== LOC100802859, Plasma membrane ATPase, Glycine max ==

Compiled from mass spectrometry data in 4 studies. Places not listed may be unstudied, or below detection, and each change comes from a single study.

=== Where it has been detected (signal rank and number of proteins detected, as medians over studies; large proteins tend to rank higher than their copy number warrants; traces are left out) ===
• leaf | rank 340 of 1900 (3 studies, 270 to 410)
• root | rank 780 of 5500 (1 study)

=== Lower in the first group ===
• first trifoliate leaves of soybean (Williams 82) seedlings grown hydroponically | low phosphate vs high phosphate | 1.6× (n=3)